## GSS (Glutathione synthetase) in Bos taurus [Q5EAC2]

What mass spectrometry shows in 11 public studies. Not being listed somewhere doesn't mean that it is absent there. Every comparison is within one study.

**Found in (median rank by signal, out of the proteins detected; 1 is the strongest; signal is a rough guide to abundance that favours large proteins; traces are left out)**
- submandibular gland	rank 370 of 3100 (1 study)
- rumen wall	rank 200 of 560 (1 study)
- liver	rank 230 of 720 (1 study)
- rumen epithelium	rank 760 of 3000 (1 study)
- kidney	rank 1100 of 5200 (1 study)
- arcuate nucleus	rank 1100 of 4300 (1 study)
- myoblasts	rank 1500 of 4800 (1 study)
- anterior pituitary	rank 1800 of 3800 (1 study)
- MDBK cells	rank 1600 of 3100 (1 study)
- MDBK cells (Bos taurus with Caprine alphaherpesvirus 1)	rank 1700 of 3100 (1 study)
- granulosa cells	rank 2000 of 4100 (1 study)
- testis	rank 2600 of 4400 (1 study)

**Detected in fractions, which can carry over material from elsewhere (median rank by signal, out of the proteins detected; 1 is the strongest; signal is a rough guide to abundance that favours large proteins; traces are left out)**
- lens cortex, soluble fraction	rank 110 of 710 (1 study)
- lens cortex, insoluble fraction	rank 280 of 1200 (1 study)

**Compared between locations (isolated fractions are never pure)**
- outer cortex region 1 vs outer cortex region 2 — insoluble fraction of lens cortex fiber cells from bovine lenses — 1.7× lower (n=4)
- outer cortex region 1 vs outer cortex region 2 — soluble fraction of lens cortex fiber cells from bovine lenses — 2.2× lower (n=4)
- outer cortex region 2 vs inner cortex — insoluble fraction of lens cortex fiber cells from bovine lenses — 1.9× lower (n=4)